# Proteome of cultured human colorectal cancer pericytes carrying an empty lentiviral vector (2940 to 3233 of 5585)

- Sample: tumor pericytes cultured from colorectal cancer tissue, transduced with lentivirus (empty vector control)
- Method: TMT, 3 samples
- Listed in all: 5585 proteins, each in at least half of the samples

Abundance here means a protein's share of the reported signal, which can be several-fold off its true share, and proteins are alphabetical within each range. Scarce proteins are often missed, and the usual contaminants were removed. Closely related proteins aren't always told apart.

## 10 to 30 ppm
- AAK1 (AP2-associated protein kinase 1)
- ABHD12 (Lysophosphatidylserine lipase ABHD12)
- ACOT1 (Acyl-coenzyme A thioesterase 1)
- AFDN (Afadin)
- AKAP1 (A-kinase anchor protein 1, mitochondrial)
- AKAP8 (A-kinase anchor protein 8)
- ALAS1 (5-aminolevulinate synthase, non-specific, mitochondrial)
- ANKHD1 (Ankyrin repeat and KH domain-containing protein 1)
- APOO (MICOS complex subunit MIC26)
- APPL1 (DCC-interacting protein 13-alpha)
- ARAF (Serine/threonine-protein kinase A-Raf)
- ARFGAP1 (ADP-ribosylation factor GTPase-activating protein 1)
- ARGLU1 (Arginine and glutamate-rich protein 1)
- ARHGAP10 (Rho GTPase-activating protein 10)
- ARHGAP12 (Rho GTPase-activating protein 12)
- ARMC6 (Armadillo repeat-containing protein 6)
- ARMC9 (LisH domain-containing protein ARMC9)
- ASAP1 (Arf-GAP with SH3 domain, ANK repeat and PH domain-containing protein 1)
- ATAD3B (ATPase family AAA domain-containing protein 3B)
- ATOX1 (Copper transport protein ATOX1)
- ATP5F1EP2 (ATP synthase subunit epsilon-like protein, mitochondrial)
- ATP5MJ (ATP synthase F(0) complex subunit j, mitochondrial)
- ATR (Serine/threonine-protein kinase ATR)
- AURKA (Aurora kinase A)
- AURKB (Aurora kinase B)
- AVL9 (Late secretory pathway protein AVL9 homolog)
- B3GAT3 (Galactosylgalactosylxylosylprotein 3-beta-glucuronosyltransferase 3)
- BABAM2 (BRISC and BRCA1-A complex member 2)
- BCAR3 (Breast cancer anti-estrogen resistance protein 3)
- BOD1L1 (Biorientation of chromosomes in cell division protein 1-like 1)
- BRD4 (Bromodomain-containing protein 4)
- BTAF1 (TATA-binding protein-associated factor 172)
- BTBD2 (BTB/POZ domain-containing protein 2)
- CBL (E3 ubiquitin-protein ligase CBL)
- CC2D1A (Coiled-coil and C2 domain-containing protein 1A)
- CCDC51 (Mitochondrial potassium channel)
- CCDC86 (Coiled-coil domain-containing protein 86)
- CCNK (Cyclin-K)
- CD2BP2 (CD2 antigen cytoplasmic tail-binding protein 2)
- CD81 (CD81 antigen)
- CDC123 (Translation initiation factor eIF2 assembly protein)
- CDCA8 (Borealin)
- CDK12 (Cyclin-dependent kinase 12)
- CGGBP1 (CGG triplet repeat-binding protein 1)
- CHAF1B (Chromatin assembly factor 1 subunit B)
- CIT (Citron Rho-interacting kinase)
- CKAP2 (Cytoskeleton-associated protein 2)
- CKS2 (Cyclin-dependent kinases regulatory subunit 2)
- CLASP2 (CLIP-associating protein 2)
- CLPTM1L (Lipid scramblase CLPTM1L)
- CNOT9 (CCR4-NOT transcription complex subunit 9)
- COG7 (Conserved oligomeric Golgi complex subunit 7)
- COL4A2 (Collagen alpha-2(IV) chain)
- COX20 (Cytochrome c oxidase assembly protein COX20, mitochondrial)
- CRYZL1 (Quinone oxidoreductase-like protein 1)
- CST3 (Cystatin-C)
- CTSA (Lysosomal protective protein)
- CTSZ (Cathepsin Z)
- CUL5 (Cullin-5)
- CYB5R1 (NADH-cytochrome b5 reductase 1)
- DCAF7 (DDB1- and CUL4-associated factor 7)
- DCP1B (mRNA-decapping enzyme 1B)
- DCTD (Deoxycytidylate deaminase)
- DHFR (Dihydrofolate reductase)
- DHRS4 (Dehydrogenase/reductase SDR family member 4)
- DLGAP5 (Disks large-associated protein 5)
- DNAJC19 (Mitochondrial import inner membrane translocase subunit TIM14)
- DPF2 (Zinc finger protein ubi-d4)
- DSP (Desmoplakin)
- DTD1 (D-aminoacyl-tRNA deacylase 1)
- EARS2 (Nondiscriminating glutamyl-tRNA synthetase EARS2, mitochondrial)
- EEPD1 (Endonuclease/exonuclease/phosphatase family domain-containing protein 1)
- EIF2AK4 (eIF-2-alpha kinase GCN2)
- ENG (Endoglin)
- ENY2 (Transcription and mRNA export factor ENY2)
- EPN1 (Epsin-1)
- ERAL1 (GTPase Era, mitochondrial)
- ERBIN (Erbin)
- ERI1 (3'-5' exoribonuclease 1)
- EXOC5 (Exocyst complex component 5)
- EXOC8 (Exocyst complex component 8)
- FAHD1 (Oxaloacetate tautomerase FAHD1, mitochondrial)
- FAHD2A (Oxaloacetate tautomerase FAHD2A, mitochondrial)
- FAM136A (Protein FAM136A)
- FAM91A1 (Protein FAM91A1)
- FECH (Ferrochelatase, mitochondrial)
- FMR1 (Fragile X messenger ribonucleoprotein 1)
- FOSL1 (Fos-related antigen 1)
- FRYL (Protein furry homolog-like)
- GALNT1 (Polypeptide N-acetylgalactosaminyltransferase 1)
- GCC2 (GRIP and coiled-coil domain-containing protein 2)
- GLRX5 (Glutaredoxin-related protein 5, mitochondrial)
- GLT8D1 (Glycosyltransferase 8 domain-containing protein 1)
- GNAI3 (Guanine nucleotide-binding protein G(i) subunit alpha-3)
- GPAT3 (Glycerol-3-phosphate acyltransferase 3)
- GPHN (Gephyrin)
- GPKOW (G-patch domain and KOW motifs-containing protein)
- GPN1 (GPN-loop GTPase 1)
- GPX7 (Glutathione peroxidase 7)
- GTF2H4 (General transcription factor IIH subunit 4)
- GTPBP10 (GTP-binding protein 10)
- HEATR3 (HEAT repeat-containing protein 3)
- HIKESHI (Protein Hikeshi)
- HMMR (Hyaluronan mediated motility receptor)
- HSPB6 (Heat shock protein beta-6)
- HYPK (Huntingtin-interacting protein K)
- IPO8 (Importin-8)
- ISY1 (Pre-mRNA-splicing factor ISY1 homolog)
- ITGA4 (Integrin alpha-4)
- ITPRIP (Inositol 1,4,5-trisphosphate receptor-interacting protein)
- KDSR (3-ketodihydrosphingosine reductase)
- KGD4 (Alpha-ketoglutarate dehydrogenase component 4)
- KIAA2013 (Uncharacterized protein KIAA2013)
- LACTB2 (Endoribonuclease LACTB2)
- LANCL1 (Glutathione S-transferase LANCL1)
- LEMD2 (LEM domain-containing protein 2)
- LRWD1 (Leucine-rich repeat and WD repeat-containing protein 1)
- LSM1 (U6 snRNA-associated Sm-like protein LSm1)
- MAD1L1 (Mitotic spindle assembly checkpoint protein MAD1)
- MAIP1 (m-AAA protease-interacting protein 1, mitochondrial)
- MAPKAPK3 (MAP kinase-activated protein kinase 3)
- MARCHF5 (E3 ubiquitin-protein ligase MARCHF5)
- MBOAT7 (Membrane-bound acylglycerophosphatidylinositol O-acyltransferase MBOAT7)
- MED14 (Mediator of RNA polymerase II transcription subunit 14)
- MED17 (Mediator of RNA polymerase II transcription subunit 17)
- MEPCE (7SK snRNA methylphosphate capping enzyme)
- MGAT5 (Alpha-1,6-mannosylglycoprotein 6-beta-N-acetylglucosaminyltransferase A)
- MIPEP (Mitochondrial intermediate peptidase)
- MMAB (Corrinoid adenosyltransferase MMAB)
- MMP14 (Matrix metalloproteinase-14)
- MNAT1 (CDK-activating kinase assembly factor MAT1)
- MOB4 (MOB-like protein phocein)
- MORF4L1 (Mortality factor 4-like protein 1)
- MPI (Mannose-6-phosphate isomerase)
- MPZL1 (Myelin protein zero-like protein 1)
- MRPL18 (Large ribosomal subunit protein uL18m)
- MRPL4 (Large ribosomal subunit protein uL4m)
- MRPL53 (Large ribosomal subunit protein mL53)
- MRPS10 (Small ribosomal subunit protein uS10m)
- MRPS12 (Small ribosomal subunit protein uS12m)
- MRPS24 (Small ribosomal subunit protein uS3m)
- MRPS30 (Large ribosomal subunit protein mL65)
- MTR (Methionine synthase)
- MYD88 (Myeloid differentiation primary response protein MyD88)
- NAA35 (N-alpha-acetyltransferase 35, NatC auxiliary subunit)
- NBN (Nibrin)
- NCOR1 (Nuclear receptor corepressor 1)
- NCS1 (Neuronal calcium sensor 1)
- NDE1 (Nuclear distribution protein nudE homolog 1)
- NDUFAF3 (NADH dehydrogenase [ubiquinone] 1 alpha subcomplex assembly factor 3)
- NDUFB11 (NADH dehydrogenase [ubiquinone] 1 beta subcomplex subunit 11, mitochondrial)
- NIPSNAP3A (Protein NipSnap homolog 3A)
- NISCH (Nischarin)
- NME2P1 (Putative nucleoside diphosphate kinase)
- NOL7 (U3 small nucleolar RNA-associated protein NOL7)
- NOL9 (Polynucleotide 5'-hydroxyl-kinase NOL9)
- NOM1 (Nucleolar MIF4G domain-containing protein 1)
- NRP1 (Neuropilin-1)
- NSRP1 (Nuclear speckle splicing regulatory protein 1)
- NTPCR (Cancer-related nucleoside-triphosphatase)
- NUBP1 (Cytosolic Fe-S cluster assembly factor NUBP1)
- NUDT1 (Oxidized purine nucleoside triphosphate hydrolase)
- NUDT2 (Bis(5'-nucleosyl)-tetraphosphatase [asymmetrical])
- NUMB (Protein numb homolog)
- OGFOD1 (Prolyl 3-hydroxylase OGFOD1)
- OPTN (Optineurin)
- PARG (Poly(ADP-ribose) glycohydrolase)
- PCBD1 (Pterin-4-alpha-carbinolamine dehydratase)
- PDLIM3 (PDZ and LIM domain protein 3)
- PDP1 ([Pyruvate dehydrogenase [acetyl-transferring]]-phosphatase 1, mitochondrial)
- PEF1 (Peflin)
- PFKFB3 (6-phosphofructo-2-kinase/fructose-2,6-bisphosphatase 3)
- PHC2 (Polyhomeotic-like protein 2)
- PHIP (PH-interacting protein)
- PIH1D1 (PIH1 domain-containing protein 1)
- PIK3C3 (Phosphatidylinositol 3-kinase catalytic subunit type 3)
- POLR1D (DNA-directed RNA polymerases I and III subunit RPAC2)
- POLR1G (DNA-directed RNA polymerase I subunit RPA34)
- PPM1A (Protein phosphatase 1A)
- PPP1CB (Serine/threonine-protein phosphatase PP1-beta catalytic subunit)
- PREB (Guanine nucleotide-exchange factor SEC12)
- PRKAG2 (5'-AMP-activated protein kinase subunit gamma-2)
- PRORP (Mitochondrial ribonuclease P catalytic subunit)
- PSME3IP1 (PSME3-interacting protein)
- PSME4 (Proteasome activator complex subunit 4)
- PSMF1 (Proteasome inhibitor PI31 subunit)
- PSMG3 (Proteasome assembly chaperone 3)
- PTDSS1 (Phosphatidylserine synthase 1)
- PTK7 (Inactive tyrosine-protein kinase 7)
- PTRH2 (Peptidyl-tRNA hydrolase 2, mitochondrial)
- PVR (Poliovirus receptor)
- PYCARD (Apoptosis-associated speck-like protein containing a CARD)
- PYM1 (Partner of Y14 and mago)
- RAB31 (Ras-related protein Rab-31)
- RAB3B (Ras-related protein Rab-3B)
- RAB8A (Ras-related protein Rab-8A)
- RABEP1 (Rab GTPase-binding effector protein 1)
- RABL6 (Rab-like protein 6)
- RANBP6 (Ran-binding protein 6)
- RAP2B (Ras-related protein Rap-2b)
- RBM12B (RNA-binding protein 12B)
- RBM27 (RNA-binding protein 27)
- RBM3 (RNA-binding protein 3)
- RIN1 (Ras and Rab interactor 1)
- RIOK2 (Serine/threonine-protein kinase RIO2)
- RIOX1 (Ribosomal oxygenase 1)
- RIPK1 (Receptor-interacting serine/threonine-protein kinase 1)
- RMI1 (RecQ-mediated genome instability protein 1)
- RMND1 (Required for meiotic nuclear division protein 1 homolog)
- RNF114 (E3 ubiquitin-protein ligase RNF114)
- RPE (Ribulose-phosphate 3-epimerase)
- RPS6KA4 (Ribosomal protein S6 kinase alpha-4)
- RRN3 (RNA polymerase I-specific transcription initiation factor RRN3)
- RRP8 (Ribosomal RNA-processing protein 8)
- RSAD2 (S-adenosylmethionine-dependent nucleotide dehydratase RSAD2)
- RSL24D1 (Probable ribosome biogenesis protein RLP24)
- S100A4 (Protein S100-A4)
- SBNO1 (Protein strawberry notch homolog 1)
- SCAMP2 (Secretory carrier-associated membrane protein 2)
- SCPEP1 (Retinoid-inducible serine carboxypeptidase)
- SDHD (Succinate dehydrogenase [ubiquinone] cytochrome b small subunit, mitochondrial)
- SELENOM (Selenoprotein M)
- SF3B5 (Splicing factor 3B subunit 5)
- SGSH (N-sulphoglucosamine sulphohydrolase)
- SH3BGRL (Adapter SH3BGRL)
- SH3BP4 (SH3 domain-binding protein 4)
- SHMT1 (Serine hydroxymethyltransferase, cytosolic)
- SIL1 (Nucleotide exchange factor SIL1)
- SLC39A14 (Metal cation symporter ZIP14)
- SLC7A2 (Cationic amino acid transporter 2)
- SMN1 (Survival motor neuron protein)
- SNX18 (Sorting nexin-18)
- SNX9 (Sorting nexin-9)
- SPARC (SPARC)
- SPCS1 (Signal peptidase complex subunit 1)
- SPDL1 (Protein Spindly)
- SPRYD4 (SPRY domain-containing protein 4)
- SRA1 (Steroid receptor RNA activator 1)
- SRP19 (Signal recognition particle 19 kDa protein)
- STARD13 (StAR-related lipid transfer protein 13)
- STEAP3 (Metalloreductase STEAP3)
- STK38 (Serine/threonine-protein kinase 38)
- STX18 (Syntaxin-18)
- SYNJ2BP (Synaptojanin-2-binding protein)
- TAMM41 (Phosphatidate cytidylyltransferase, mitochondrial)
- TARS2 (Threonine--tRNA ligase, mitochondrial)
- TASOR (Protein TASOR)
- TBXAS1 (Thromboxane-A synthase)
- TEX264 (Testis-expressed protein 264)
- THOC5 (THO complex subunit 5)
- THUMPD3 (tRNA (guanine(6)-N(2))-methyltransferase THUMP3)
- THYN1 (Thymocyte nuclear protein 1)
- TIMMDC1 (Complex I assembly factor TIMMDC1, mitochondrial)
- TM9SF1 (Transmembrane 9 superfamily member 1)
- TMEM106B (Transmembrane protein 106B)
- TMEM70 (Transmembrane protein 70, mitochondrial)
- TMT1A (Thiol S-methyltransferase TMT1A)
- TMTC3 (Protein O-mannosyl-transferase TMTC3)
- TNS3 (Tensin-3)
- TOR1B (Torsin-1B)
- TP53I3 (Quinone oxidoreductase PIG3)
- TP53RK (EKC/KEOPS complex subunit TP53RK)
- TRA2A (Transformer-2 protein homolog alpha)
- TRAPPC4 (Trafficking protein particle complex subunit 4)
- TRIM22 (E3 ubiquitin-protein ligase TRIM22)
- TRIP4 (Activating signal cointegrator 1)
- TRMT5 (tRNA (guanine(37)-N(1))-methyltransferase)
- TRUB2 (Pseudouridylate synthase TRUB2, mitochondrial)
- TSPYL1 (Testis-specific Y-encoded-like protein 1)
- TTC4 (Tetratricopeptide repeat protein 4)
- TUBAL3 (Tubulin alpha chain-like 3)
- UBE2D1 (Ubiquitin-conjugating enzyme E2 D1)
- UBE2Q1 (Ubiquitin-conjugating enzyme E2 Q1)
- UBE2T (Ubiquitin-conjugating enzyme E2 T)
- UBL5 (Ubiquitin-like protein 5)
- UBQLN2 (Ubiquilin-2)
- UFSP2 (Ufm1-specific protease 2)
- UPF2 (Regulator of nonsense transcripts 2)
- UPP1 (Uridine phosphorylase 1)
- USP11 (Ubiquitin carboxyl-terminal hydrolase 11)
- USP4 (Ubiquitin carboxyl-terminal hydrolase 4)
- USP47 (Ubiquitin carboxyl-terminal hydrolase 47)
- VKORC1L1 (Vitamin K epoxide reductase complex subunit 1-like protein 1)
- VPS26B (Vacuolar protein sorting-associated protein 26B)
- VPS28 (Vacuolar protein sorting-associated protein 28 homolog)
- VPS33B (Vacuolar protein sorting-associated protein 33B)
- VPS35L (VPS35 endosomal protein-sorting factor-like)
- WDR44 (WD repeat-containing protein 44)
- WDR55 (WD repeat-containing protein 55)
- WDR74 (WD repeat-containing protein 74)
- YIPF3 (Protein YIPF3)
- YTHDC2 (3'-5' RNA helicase YTHDC2)
- YY1 (Transcriptional repressor protein YY1)
- ZC3HC1 (Zinc finger C3HC-type protein 1)